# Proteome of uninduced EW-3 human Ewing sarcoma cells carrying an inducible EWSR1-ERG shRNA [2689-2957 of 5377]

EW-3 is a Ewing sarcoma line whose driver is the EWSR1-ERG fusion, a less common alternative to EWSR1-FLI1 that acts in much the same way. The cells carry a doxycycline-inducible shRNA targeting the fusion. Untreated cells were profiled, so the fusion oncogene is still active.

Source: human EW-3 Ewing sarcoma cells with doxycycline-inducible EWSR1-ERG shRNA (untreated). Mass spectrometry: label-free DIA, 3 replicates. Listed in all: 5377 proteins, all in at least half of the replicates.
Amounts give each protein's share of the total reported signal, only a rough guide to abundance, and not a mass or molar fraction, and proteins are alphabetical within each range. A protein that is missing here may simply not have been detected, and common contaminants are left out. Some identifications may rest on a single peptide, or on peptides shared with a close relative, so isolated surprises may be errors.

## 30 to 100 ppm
{"gene": "ARL1", "accession": "P40616", "protein_name": "ADP-ribosylation factor-like protein 1"}
{"gene": "BCAT2", "accession": "O15382", "protein_name": "Branched-chain-amino-acid aminotransferase, mitochondrial"}
{"gene": "BPTF", "accession": "Q12830", "protein_name": "Nucleosome-remodeling factor subunit BPTF"}
{"gene": "C8orf82", "accession": "Q6P1X6", "protein_name": "UPF0598 protein C8orf82"}
{"gene": "CAP2", "accession": "P40123", "protein_name": "Adenylyl cyclase-associated protein 2"}
{"gene": "CDK16", "accession": "Q00536", "protein_name": "Cyclin-dependent kinase 16"}
{"gene": "CRTAP", "accession": "O75718", "protein_name": "Cartilage-associated protein"}
{"gene": "CSNK2A1", "accession": "P68400", "protein_name": "Casein kinase II subunit alpha"}
{"gene": "DCAF1", "accession": "Q9Y4B6", "protein_name": "DDB1- and CUL4-associated factor 1"}
{"gene": "DOCK1", "accession": "Q14185", "protein_name": "Dedicator of cytokinesis protein 1"}
{"gene": "EFL1", "accession": "Q7Z2Z2", "protein_name": "Elongation factor-like GTPase 1"}
{"gene": "EIF2B2", "accession": "P49770", "protein_name": "Translation initiation factor eIF2B subunit beta"}
{"gene": "EMG1", "accession": "Q92979", "protein_name": "Ribosomal RNA small subunit methyltransferase NEP1"}
{"gene": "ERI3", "accession": "O43414", "protein_name": "ERI1 exoribonuclease 3"}
{"gene": "FAM20B", "accession": "O75063", "protein_name": "Glycosaminoglycan xylosylkinase"}
{"gene": "FIS1", "accession": "Q9Y3D6", "protein_name": "Mitochondrial fission 1 protein"}
{"gene": "GMPPA", "accession": "Q96IJ6", "protein_name": "Mannose-1-phosphate guanylyltransferase regulatory subunit alpha"}
{"gene": "GTF3C3", "accession": "Q9Y5Q9", "protein_name": "General transcription factor 3C polypeptide 3"}
{"gene": "HAGH", "accession": "Q16775", "protein_name": "Hydroxyacylglutathione hydrolase, mitochondrial"}
{"gene": "IGF2BP2", "accession": "Q9Y6M1", "protein_name": "Insulin-like growth factor 2 mRNA-binding protein 2"}
{"gene": "ITSN1", "accession": "Q15811", "protein_name": "Intersectin-1"}
{"gene": "KATNB1", "accession": "Q9BVA0", "protein_name": "Katanin p80 WD40 repeat-containing subunit B1"}
{"gene": "MAP7D1", "accession": "Q3KQU3", "protein_name": "MAP7 domain-containing protein 1"}
{"gene": "MED23", "accession": "Q9ULK4", "protein_name": "Mediator of RNA polymerase II transcription subunit 23"}
{"gene": "MMS19", "accession": "Q96T76", "protein_name": "MMS19 nucleotide excision repair protein homolog"}
{"gene": "MRPL49", "accession": "Q13405", "protein_name": "Large ribosomal subunit protein mL49"}
{"gene": "MRPL9", "accession": "Q9BYD2", "protein_name": "Large ribosomal subunit protein bL9m"}
{"gene": "MRPS30", "accession": "Q9NP92", "protein_name": "Large ribosomal subunit protein mL65"}
{"gene": "NIP7", "accession": "Q9Y221", "protein_name": "60S ribosome subunit biogenesis protein NIP7 homolog"}
{"gene": "PLCG2", "accession": "P16885", "protein_name": "1-phosphatidylinositol 4,5-bisphosphate phosphodiesterase gamma-2"}
{"gene": "POLR1B", "accession": "Q9H9Y6", "protein_name": "DNA-directed RNA polymerase I subunit RPA2"}
{"gene": "PPIE", "accession": "Q9UNP9", "protein_name": "Peptidyl-prolyl cis-trans isomerase E"}
{"gene": "RABGGTA", "accession": "Q92696", "protein_name": "Geranylgeranyl transferase type-2 subunit alpha"}
{"gene": "REXO2", "accession": "Q9Y3B8", "protein_name": "Oligoribonuclease, mitochondrial"}
{"gene": "SCO1", "accession": "O75880", "protein_name": "Protein SCO1 homolog, mitochondrial"}
{"gene": "SLC25A12", "accession": "O75746", "protein_name": "Electrogenic aspartate/glutamate antiporter SLC25A12, mitochondrial"}
{"gene": "SMC5", "accession": "Q8IY18", "protein_name": "Structural maintenance of chromosomes protein 5"}
{"gene": "SPCS3", "accession": "P61009", "protein_name": "Signal peptidase complex subunit 3"}
{"gene": "SRPRA", "accession": "P08240", "protein_name": "Signal recognition particle receptor subunit alpha"}
{"gene": "TACO1", "accession": "Q9BSH4", "protein_name": "Translational activator of cytochrome c oxidase 1"}
{"gene": "TASOR", "accession": "Q9UK61", "protein_name": "Protein TASOR"}
{"gene": "TMEM126A", "accession": "Q9H061", "protein_name": "Transmembrane protein 126A"}
{"gene": "TRIM23", "accession": "P36406", "protein_name": "E3 ubiquitin-protein ligase TRIM23"}
{"gene": "YARS2", "accession": "Q9Y2Z4", "protein_name": "Tyrosine--tRNA ligase, mitochondrial"}
{"gene": "ZBTB11", "accession": "O95625", "protein_name": "Zinc finger and BTB domain-containing protein 11"}

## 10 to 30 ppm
{"gene_name": "AACS", "accession": "Q86V21", "description": "Acetoacetyl-CoA synthetase"}
{"gene_name": "AARS2", "accession": "Q5JTZ9", "description": "Alanine--tRNA ligase, mitochondrial"}
{"gene_name": "ABI1", "accession": "Q8IZP0", "description": "Abl interactor 1"}
{"gene_name": "ABLIM1", "accession": "O14639", "description": "Actin-binding LIM protein 1"}
{"gene_name": "ABRAXAS2", "accession": "Q15018", "description": "BRISC complex subunit Abraxas 2"}
{"gene_name": "AGFG1", "accession": "P52594", "description": "Arf-GAP domain and FG repeat-containing protein 1"}
{"gene_name": "AGK", "accession": "Q53H12", "description": "Acylglycerol kinase, mitochondrial"}
{"gene_name": "AHCYL1", "accession": "O43865", "description": "S-adenosylhomocysteine hydrolase-like protein 1"}
{"gene_name": "ANO6", "accession": "Q4KMQ2", "description": "Anoctamin-6"}
{"gene_name": "AP3S1", "accession": "Q92572", "description": "AP-3 complex subunit sigma-1"}
{"gene_name": "ARID1B", "accession": "Q8NFD5", "description": "AT-rich interactive domain-containing protein 1B"}
{"gene_name": "ARID2", "accession": "Q68CP9", "description": "AT-rich interactive domain-containing protein 2"}
{"gene_name": "ARL6IP1", "accession": "Q15041", "description": "ADP-ribosylation factor-like protein 6-interacting protein 1"}
{"gene_name": "ARL8A", "accession": "Q96BM9", "description": "ADP-ribosylation factor-like protein 8A"}
{"gene_name": "ARMCX3", "accession": "Q9UH62", "description": "Armadillo repeat-containing X-linked protein 3"}
{"gene_name": "ARPC5L", "accession": "Q9BPX5", "description": "Actin-related protein 2/3 complex subunit 5-like protein"}
{"gene_name": "ARPP19", "accession": "P56211", "description": "cAMP-regulated phosphoprotein 19"}
{"gene_name": "ATG16L1", "accession": "Q676U5", "description": "Autophagy-related protein 16-1"}
{"gene_name": "ATG5", "accession": "Q9H1Y0", "description": "Autophagy protein 5"}
{"gene_name": "ATL2", "accession": "Q8NHH9", "description": "Atlastin-2"}
{"gene_name": "ATRN", "accession": "O75882", "description": "Attractin"}
{"gene_name": "B2M", "accession": "P61769", "description": "Beta-2-microglobulin"}
{"gene_name": "BANF1", "accession": "O75531", "description": "Barrier-to-autointegration factor"}
{"gene_name": "BCKDHA", "accession": "P12694", "description": "2-oxoisovalerate dehydrogenase subunit alpha, mitochondrial"}
{"gene_name": "BID", "accession": "P55957", "description": "BH3-interacting domain death agonist"}
{"gene_name": "CASP6", "accession": "P55212", "description": "Caspase-6"}
{"gene_name": "CAT", "accession": "P04040", "description": "Catalase"}
{"gene_name": "CBR3", "accession": "O75828", "description": "Carbonyl reductase [NADPH] 3"}
{"gene_name": "CC2D1B", "accession": "Q5T0F9", "description": "Coiled-coil and C2 domain-containing protein 1B"}
{"gene_name": "CCDC22", "accession": "O60826", "description": "Coiled-coil domain-containing protein 22"}
{"gene_name": "CHAF1A", "accession": "Q13111", "description": "Chromatin assembly factor 1 subunit A"}
{"gene_name": "CHCHD3", "accession": "Q9NX63", "description": "MICOS complex subunit MIC19"}
{"gene_name": "CHLSN", "accession": "Q9BRJ6", "description": "Protein cholesin"}
{"gene_name": "CHMP2A", "accession": "O43633", "description": "Charged multivesicular body protein 2a"}
{"gene_name": "CIT", "accession": "O14578", "description": "Citron Rho-interacting kinase"}
{"gene_name": "CKM", "accession": "P06732", "description": "Creatine kinase M-type"}
{"gene_name": "CLCC1", "accession": "Q96S66", "description": "Chloride channel CLIC-like protein 1"}
{"gene_name": "CNOT10", "accession": "Q9H9A5", "description": "CCR4-NOT transcription complex subunit 10"}
{"gene_name": "COPS7A", "accession": "Q9UBW8", "description": "COP9 signalosome complex subunit 7a"}
{"gene_name": "CRYZL1", "accession": "O95825", "description": "Quinone oxidoreductase-like protein 1"}
{"gene_name": "CTSL", "accession": "P07711", "description": "Procathepsin L"}
{"gene_name": "CXADR", "accession": "P78310", "description": "Coxsackievirus and adenovirus receptor"}
{"gene_name": "CYB5A", "accession": "P00167", "description": "Cytochrome b5"}
{"gene_name": "CYFIP2", "accession": "Q96F07", "description": "Cytoplasmic FMR1-interacting protein 2"}
{"gene_name": "DAXX", "accession": "Q9UER7", "description": "Death domain-associated protein 6"}
{"gene_name": "DCBLD2", "accession": "Q96PD2", "description": "Discoidin, CUB and LCCL domain-containing protein 2"}
{"gene_name": "DCUN1D1", "accession": "Q96GG9", "description": "DCN1-like protein 1"}
{"gene_name": "DDX56", "accession": "Q9NY93", "description": "Probable ATP-dependent RNA helicase DDX56"}
{"gene_name": "DHX40", "accession": "Q8IX18", "description": "Probable ATP-dependent RNA helicase DHX40"}
{"gene_name": "DNAAF5", "accession": "Q86Y56", "description": "Dynein axonemal assembly factor 5"}
{"gene_name": "DNAH5", "accession": "Q8TE73", "description": "Dynein axonemal heavy chain 5"}
{"gene_name": "DOP1B", "accession": "Q9Y3R5", "description": "Protein DOP1B"}
{"gene_name": "DPF2", "accession": "Q92785", "description": "Zinc finger protein ubi-d4"}
{"gene_name": "DPM1", "accession": "O60762", "description": "Dolichol-phosphate mannosyltransferase subunit 1"}
{"gene_name": "DPP9", "accession": "Q86TI2", "description": "Dipeptidyl peptidase 9"}
{"gene_name": "DR1", "accession": "Q01658", "description": "Protein Dr1"}
{"gene_name": "DRG2", "accession": "P55039", "description": "Developmentally-regulated GTP-binding protein 2"}
{"gene_name": "ECI2", "accession": "O75521", "description": "Enoyl-CoA delta isomerase 2"}
{"gene_name": "EIF2B1", "accession": "Q14232", "description": "Translation initiation factor eIF2B subunit alpha"}
{"gene_name": "EIF3C", "accession": "Q99613", "description": "Eukaryotic translation initiation factor 3 subunit C"}
{"gene_name": "ELMOD2", "accession": "Q8IZ81", "description": "ELMO domain-containing protein 2"}
{"gene_name": "ERBIN", "accession": "Q96RT1", "description": "Erbin"}
{"gene_name": "ERGIC1", "accession": "Q969X5", "description": "Endoplasmic reticulum-Golgi intermediate compartment protein 1"}
{"gene_name": "ERI1", "accession": "Q8IV48", "description": "3'-5' exoribonuclease 1"}
{"gene_name": "ESCO1", "accession": "Q5FWF5", "description": "N-acetyltransferase ESCO1"}
{"gene_name": "EXOC3", "accession": "O60645", "description": "Exocyst complex component 3"}
{"gene_name": "EXOC5", "accession": "O00471", "description": "Exocyst complex component 5"}
{"gene_name": "EXOC8", "accession": "Q8IYI6", "description": "Exocyst complex component 8"}
{"gene_name": "EXOSC1", "accession": "Q9Y3B2", "description": "Exosome complex component CSL4"}
{"gene_name": "EXOSC8", "accession": "Q96B26", "description": "Exosome complex component RRP43"}
{"gene_name": "F10", "accession": "P00742", "description": "Coagulation factor X"}
{"gene_name": "FAM171A2", "accession": "A8MVW0", "description": "Protein FAM171A2"}
{"gene_name": "FARP1", "accession": "Q9Y4F1", "description": "FERM, ARHGEF and pleckstrin domain-containing protein 1"}
{"gene_name": "FBN2", "accession": "P35556", "description": "Fibrillin-2"}
{"gene_name": "FBXL18", "accession": "Q96ME1", "description": "F-box/LRR-repeat protein 18"}
{"gene_name": "FIP1L1", "accession": "Q6UN15", "description": "Pre-mRNA 3'-end-processing factor FIP1"}
{"gene_name": "FMR1", "accession": "Q06787", "description": "Fragile X messenger ribonucleoprotein 1"}
{"gene_name": "FXR2", "accession": "P51116", "description": "RNA-binding protein FXR2"}
{"gene_name": "GADD45GIP1", "accession": "Q8TAE8", "description": "Large ribosomal subunit protein mL64"}
{"gene_name": "GCC2", "accession": "Q8IWJ2", "description": "GRIP and coiled-coil domain-containing protein 2"}
{"gene_name": "GDPD5", "accession": "Q8WTR4", "description": "Glycerophosphodiester phosphodiesterase domain-containing protein 5"}
{"gene_name": "GGPS1", "accession": "O95749", "description": "Geranylgeranyl pyrophosphate synthase"}
{"gene_name": "GID8", "accession": "Q9NWU2", "description": "Glucose-induced degradation protein 8 homolog"}
{"gene_name": "GMIP", "accession": "Q9P107", "description": "GEM-interacting protein"}
{"gene_name": "GNA14", "accession": "O95837", "description": "Guanine nucleotide-binding protein subunit alpha-14"}
{"gene_name": "GOLGA2", "accession": "Q08379", "description": "Golgin subfamily A member 2"}
{"gene_name": "GOLGA3", "accession": "Q08378", "description": "Golgin subfamily A member 3"}
{"gene_name": "GTF2F1", "accession": "P35269", "description": "General transcription factor IIF subunit 1"}
{"gene_name": "GTF3C5", "accession": "Q9Y5Q8", "description": "General transcription factor 3C polypeptide 5"}
{"gene_name": "H1-0", "accession": "P07305", "description": "Histone H1.0"}
{"gene_name": "H2AC21", "accession": "Q8IUE6", "description": "Histone H2A type 2-B"}
{"gene_name": "HAS1", "accession": "Q92839", "description": "Hyaluronan synthase 1"}
{"gene_name": "HELLS", "accession": "Q9NRZ9", "description": "Lymphoid-specific helicase"}
{"gene_name": "HEXA", "accession": "P06865", "description": "Beta-hexosaminidase subunit alpha"}
{"gene_name": "HIKESHI", "accession": "Q53FT3", "description": "Protein Hikeshi"}
{"gene_name": "ICAM1", "accession": "P05362", "description": "Intercellular adhesion molecule 1"}
{"gene_name": "ILK", "accession": "Q13418", "description": "Scaffold protein ILK"}
{"gene_name": "INPPL1", "accession": "O15357", "description": "Phosphatidylinositol 3,4,5-trisphosphate 5-phosphatase 2"}
{"gene_name": "IPO11", "accession": "Q9UI26", "description": "Importin-11"}
{"gene_name": "IPO8", "accession": "O15397", "description": "Importin-8"}
{"gene_name": "ISOC2", "accession": "Q96AB3", "description": "Isochorismatase domain-containing protein 2"}
{"gene_name": "ITM2A", "accession": "O43736", "description": "Integral membrane protein 2A"}
{"gene_name": "ITPR1", "accession": "Q14643", "description": "Inositol 1,4,5-trisphosphate-gated calcium channel ITPR1"}
{"gene_name": "KIDINS220", "accession": "Q9ULH0", "description": "Kinase D-interacting substrate of 220 kDa"}
{"gene_name": "KIF14", "accession": "Q15058", "description": "Kinesin-like protein KIF14"}
{"gene_name": "KIF22", "accession": "Q14807", "description": "Kinesin-like protein KIF22"}
{"gene_name": "KIF4A", "accession": "O95239", "description": "Chromosome-associated kinesin KIF4A"}
{"gene_name": "KMT2A", "accession": "Q03164", "description": "Histone-lysine N-methyltransferase 2A"}
{"gene_name": "LAMP2", "accession": "P13473", "description": "Lysosome-associated membrane glycoprotein 2"}
{"gene_name": "LEMD2", "accession": "Q8NC56", "description": "LEM domain-containing protein 2"}
{"gene_name": "LMO7", "accession": "Q8WWI1", "description": "LIM domain only protein 7"}
{"gene_name": "LONP2", "accession": "Q86WA8", "description": "Lon protease homolog 2, peroxisomal"}
{"gene_name": "LRP2", "accession": "P98164", "description": "Low-density lipoprotein receptor-related protein 2"}
{"gene_name": "MADD", "accession": "Q8WXG6", "description": "MAP kinase-activating death domain protein"}
{"gene_name": "MAP2K4", "accession": "P45985", "description": "Dual specificity mitogen-activated protein kinase kinase 4"}
{"gene_name": "MAP3K21", "accession": "Q5TCX8", "description": "Mitogen-activated protein kinase kinase kinase 21"}
{"gene_name": "MAPK8IP3", "accession": "Q9UPT6", "description": "C-Jun-amino-terminal kinase-interacting protein 3"}
{"gene_name": "MAST4", "accession": "O15021", "description": "Microtubule-associated serine/threonine-protein kinase 4"}
{"gene_name": "MCU", "accession": "Q8NE86", "description": "Calcium uniporter protein, mitochondrial"}
{"gene_name": "MPDU1", "accession": "O75352", "description": "Mannose-P-dolichol utilization defect 1 protein"}
{"gene_name": "MRPL17", "accession": "Q9NRX2", "description": "Large ribosomal subunit protein bL17m"}
{"gene_name": "MRPL43", "accession": "Q8N983", "description": "Large ribosomal subunit protein mL43"}
{"gene_name": "MRPL47", "accession": "Q9HD33", "description": "Large ribosomal subunit protein uL29m"}
{"gene_name": "MT-ND1", "accession": "P03886", "description": "NADH-ubiquinone oxidoreductase chain 1"}
{"gene_name": "MT-ND5", "accession": "P03915", "description": "NADH-ubiquinone oxidoreductase chain 5"}
{"gene_name": "MTCH1", "accession": "Q9NZJ7", "description": "Mitochondrial carrier homolog 1"}
{"gene_name": "MVD", "accession": "P53602", "description": "Diphosphomevalonate decarboxylase"}
{"gene_name": "MYO18A", "accession": "Q92614", "description": "Unconventional myosin-XVIIIa"}
{"gene_name": "MYO5A", "accession": "Q9Y4I1", "description": "Unconventional myosin-Va"}
{"gene_name": "NARS2", "accession": "Q96I59", "description": "Asparaginyl-tRNA synthetase"}
{"gene_name": "NDUFA5", "accession": "Q16718", "description": "NADH dehydrogenase [ubiquinone] 1 alpha subcomplex subunit 5"}
{"gene_name": "NDUFAB1", "accession": "O14561", "description": "Acyl carrier protein, mitochondrial"}
{"gene_name": "NDUFAF4", "accession": "Q9P032", "description": "NADH dehydrogenase [ubiquinone] 1 alpha subcomplex assembly factor 4"}
{"gene_name": "NGDN", "accession": "Q8NEJ9", "description": "Neuroguidin"}
{"gene_name": "NKRF", "accession": "O15226", "description": "NF-kappa-B-repressing factor"}
{"gene_name": "NME3", "accession": "Q13232", "description": "Nucleoside diphosphate kinase 3"}
{"gene_name": "NOB1", "accession": "Q9ULX3", "description": "RNA-binding protein NOB1"}
{"gene_name": "NOL11", "accession": "Q9H8H0", "description": "Nucleolar protein 11"}
{"gene_name": "NUDT3", "accession": "O95989", "description": "Diphosphoinositol polyphosphate phosphohydrolase 1"}
{"gene_name": "NUDT4", "accession": "Q9NZJ9", "description": "Diphosphoinositol polyphosphate phosphohydrolase 2"}
{"gene_name": "OPLAH", "accession": "O14841", "description": "5-oxoprolinase"}
{"gene_name": "OSTC", "accession": "Q9NRP0", "description": "Oligosaccharyltransferase complex subunit OSTC"}
{"gene_name": "P3H1", "accession": "Q32P28", "description": "Prolyl 3-hydroxylase 1"}
{"gene_name": "PANK4", "accession": "Q9NVE7", "description": "4'-phosphopantetheine phosphatase"}
{"gene_name": "PBXIP1", "accession": "Q96AQ6", "description": "Pre-B-cell leukemia transcription factor-interacting protein 1"}
{"gene_name": "PCID2", "accession": "Q5JVF3", "description": "PCI domain-containing protein 2"}
{"gene_name": "PDIA5", "accession": "Q14554", "description": "Protein disulfide-isomerase A5"}
{"gene_name": "PDXP", "accession": "Q96GD0", "description": "Chronophin"}
{"gene_name": "PDYN", "accession": "P01213", "description": "Proenkephalin-B"}
{"gene_name": "PECAM1", "accession": "P16284", "description": "Platelet endothelial cell adhesion molecule"}
{"gene_name": "PELO", "accession": "Q9BRX2", "description": "Protein pelota homolog"}
{"gene_name": "PHF5A", "accession": "Q7RTV0", "description": "PHD finger-like domain-containing protein 5A"}
{"gene_name": "PI4KA", "accession": "P42356", "description": "Phosphatidylinositol 4-kinase alpha"}
{"gene_name": "PLS1", "accession": "Q14651", "description": "Plastin-1"}
{"gene_name": "POLA2", "accession": "Q14181", "description": "DNA polymerase alpha subunit B"}
{"gene_name": "POLB", "accession": "P06746", "description": "DNA polymerase beta"}
{"gene_name": "POLR1C", "accession": "O15160", "description": "DNA-directed RNA polymerases I and III subunit RPAC1"}
{"gene_name": "POLR1G", "accession": "O15446", "description": "DNA-directed RNA polymerase I subunit RPA34"}
{"gene_name": "PRKAA1", "accession": "Q13131", "description": "5'-AMP-activated protein kinase catalytic subunit alpha-1"}
{"gene_name": "PRKRA", "accession": "O75569", "description": "Interferon-inducible double-stranded RNA-dependent protein kinase activator A"}
{"gene_name": "PRND", "accession": "Q9UKY0", "description": "Prion-like protein doppel"}
{"gene_name": "PSME4", "accession": "Q14997", "description": "Proteasome activator complex subunit 4"}
{"gene_name": "PSMG3", "accession": "Q9BT73", "description": "Proteasome assembly chaperone 3"}
{"gene_name": "PTGS1", "accession": "P23219", "description": "Prostaglandin G/H synthase 1"}
{"gene_name": "RAB11B", "accession": "Q15907", "description": "Ras-related protein Rab-11B"}
{"gene_name": "RAB24", "accession": "Q969Q5", "description": "Ras-related protein Rab-24"}
{"gene_name": "RABEP2", "accession": "Q9H5N1", "description": "Rab GTPase-binding effector protein 2"}
{"gene_name": "RACGAP1", "accession": "Q9H0H5", "description": "Rac GTPase-activating protein 1"}
{"gene_name": "RALA", "accession": "P11233", "description": "Ras-related protein Ral-A"}
{"gene_name": "RAP2B", "accession": "P61225", "description": "Ras-related protein Rap-2b"}
{"gene_name": "RBBP6", "accession": "Q7Z6E9", "description": "E3 ubiquitin-protein ligase RBBP6"}
{"gene_name": "RBM12B", "accession": "Q8IXT5", "description": "RNA-binding protein 12B"}
{"gene_name": "RELCH", "accession": "Q9P260", "description": "RAB11-binding protein RELCH"}
{"gene_name": "RER1", "accession": "O15258", "description": "Protein RER1"}
{"gene_name": "RIOX1", "accession": "Q9H6W3", "description": "Ribosomal oxygenase 1"}
{"gene_name": "RSF1", "accession": "Q96T23", "description": "Remodeling and spacing factor 1"}
{"gene_name": "RTN1", "accession": "Q16799", "description": "Reticulon-1"}
{"gene_name": "SAR1B", "accession": "Q9Y6B6", "description": "Small COPII coat GTPase SAR1B"}
{"gene_name": "SARM1", "accession": "Q6SZW1", "description": "NAD(+) hydrolase SARM1"}
{"gene_name": "SDAD1", "accession": "Q9NVU7", "description": "Protein SDA1 homolog"}
{"gene_name": "SDC2", "accession": "P34741", "description": "Syndecan-2"}
{"gene_name": "SEC11A", "accession": "P67812", "description": "Signal peptidase complex catalytic subunit SEC11A"}
{"gene_name": "SHMT1", "accession": "P34896", "description": "Serine hydroxymethyltransferase, cytosolic"}
{"gene_name": "SIPA1", "accession": "Q96FS4", "description": "Signal-induced proliferation-associated protein 1"}
{"gene_name": "SLC25A10", "accession": "Q9UBX3", "description": "Mitochondrial dicarboxylate carrier"}
{"gene_name": "SLC25A13", "accession": "Q9UJS0", "description": "Electrogenic aspartate/glutamate antiporter SLC25A13, mitochondrial"}
{"gene_name": "SLC7A11", "accession": "Q9UPY5", "description": "Cystine/glutamate transporter"}
{"gene_name": "SMAD4", "accession": "Q13485", "description": "Mothers against decapentaplegic homolog 4"}
{"gene_name": "SMNDC1", "accession": "O75940", "description": "Survival of motor neuron-related-splicing factor 30"}
{"gene_name": "SPEN", "accession": "Q96T58", "description": "Msx2-interacting protein"}
{"gene_name": "SPG21", "accession": "Q9NZD8", "description": "Maspardin"}
{"gene_name": "SRR", "accession": "Q9GZT4", "description": "Serine racemase"}
{"gene_name": "SSU72", "accession": "Q9NP77", "description": "RNA polymerase II subunit A C-terminal domain phosphatase SSU72"}
{"gene_name": "STRIP1", "accession": "Q5VSL9", "description": "Striatin-interacting protein 1"}
{"gene_name": "STXBP3", "accession": "O00186", "description": "Syntaxin-binding protein 3"}
{"gene_name": "TAF5", "accession": "Q15542", "description": "Transcription initiation factor TFIID subunit 5"}
{"gene_name": "TAOK1", "accession": "Q7L7X3", "description": "Serine/threonine-protein kinase TAO1"}
{"gene_name": "TBC1D5", "accession": "Q92609", "description": "TBC1 domain family member 5"}
{"gene_name": "TELO2", "accession": "Q9Y4R8", "description": "Telomere length regulation protein TEL2 homolog"}
{"gene_name": "TMED7", "accession": "Q9Y3B3", "description": "Transmembrane emp24 domain-containing protein 7"}
{"gene_name": "TMEM205", "accession": "Q6UW68", "description": "Transmembrane protein 205"}
{"gene_name": "TMTC3", "accession": "Q6ZXV5", "description": "Protein O-mannosyl-transferase TMTC3"}
{"gene_name": "TMX4", "accession": "Q9H1E5", "description": "Thioredoxin-related transmembrane protein 4"}
{"gene_name": "TP53RK", "accession": "Q96S44", "description": "EKC/KEOPS complex subunit TP53RK"}
{"gene_name": "TPP1", "accession": "O14773", "description": "Tripeptidyl-peptidase 1"}
{"gene_name": "TRAPPC3", "accession": "O43617", "description": "Trafficking protein particle complex subunit 3"}
{"gene_name": "TRAPPC4", "accession": "Q9Y296", "description": "Trafficking protein particle complex subunit 4"}
{"gene_name": "TRIM2", "accession": "Q9C040", "description": "Tripartite motif-containing protein 2"}
{"gene_name": "TSEN15", "accession": "Q8WW01", "description": "tRNA-splicing endonuclease subunit Sen15"}
{"gene_name": "TXNDC17", "accession": "Q9BRA2", "description": "Thioredoxin domain-containing protein 17"}
{"gene_name": "UAP1L1", "accession": "Q3KQV9", "description": "UDP-N-acetylhexosamine pyrophosphorylase-like protein 1"}
{"gene_name": "UBA5", "accession": "Q9GZZ9", "description": "Ubiquitin-like modifier-activating enzyme 5"}
{"gene_name": "UBE2E1", "accession": "P51965", "description": "Ubiquitin-conjugating enzyme E2 E1"}
{"gene_name": "UBQLN1", "accession": "Q9UMX0", "description": "Ubiquilin-1"}
{"gene_name": "UQCR10", "accession": "Q9UDW1", "description": "Cytochrome b-c1 complex subunit 9"}
{"gene_name": "UTP14A", "accession": "Q9BVJ6", "description": "U3 small nucleolar RNA-associated protein 14 homolog A"}
{"gene_name": "VAMP3", "accession": "Q15836", "description": "Vesicle-associated membrane protein 3"}
{"gene_name": "VPS11", "accession": "Q9H270", "description": "Vacuolar protein sorting-associated protein 11 homolog"}
{"gene_name": "VPS18", "accession": "Q9P253", "description": "Vacuolar protein sorting-associated protein 18 homolog"}
{"gene_name": "VPS51", "accession": "Q9UID3", "description": "Vacuolar protein sorting-associated protein 51 homolog"}
{"gene_name": "WDR74", "accession": "Q6RFH5", "description": "WD repeat-containing protein 74"}
{"gene_name": "ZC3H13", "accession": "Q5T200", "description": "Zinc finger CCCH domain-containing protein 13"}
{"gene_name": "ZC3HC1", "accession": "Q86WB0", "description": "Zinc finger C3HC-type protein 1"}
{"gene_name": "ZNF622", "accession": "Q969S3", "description": "Cytoplasmic 60S subunit biogenesis factor ZNF622"}